**KCTD12 (Potassium channel tetramerization domain containing 12), Equus caballus**

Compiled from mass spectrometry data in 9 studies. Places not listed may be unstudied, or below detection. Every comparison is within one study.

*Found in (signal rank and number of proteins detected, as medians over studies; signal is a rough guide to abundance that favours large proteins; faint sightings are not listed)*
- myofibroblasts	#100 of 3200 (1 study)
- dental pulp	#160 of 880 (1 study)
- superficial digital flexor tendon	#410 of 4600 (1 study)
- common digital extensor tendon	#430 of 3800 (1 study)
- deep digital flexor tendon	#440 of 3900 (1 study)
- endometrium	#460 of 2000 (1 study)
- articular cartilage	#690 of 3000 (1 study)
- synovial fluid	#370 of 670 (1 study)
- left atrium	#1500 of 3100 (3 studies, 1300 to 2800)
- right atrium	#1900 of 3900 (2 studies, 1300 to 2500)
- left ventricle	#1600 of 2700 (1 study)
- right ventricle	#3100 of 4600 (1 study)

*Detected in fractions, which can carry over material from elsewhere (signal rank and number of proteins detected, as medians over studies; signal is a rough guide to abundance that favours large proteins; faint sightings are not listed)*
- myofibroblasts, culture medium	#42 of 610 (1 study)
- endometrial mesenchymal stem cells, culture medium	#32 of 230 (1 study)
- co-culture, culture medium	#63 of 600 (1 study)